# TG 16:0_18:0_22:1

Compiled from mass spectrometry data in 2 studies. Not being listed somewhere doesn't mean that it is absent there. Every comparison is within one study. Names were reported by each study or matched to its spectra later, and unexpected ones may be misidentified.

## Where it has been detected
• dedifferentiated liposarcoma cells (Homo sapiens) [1 study]
• brown adipose tissue (Mus musculus) [1 study]
• skeletal muscle (Mus musculus) [1 study]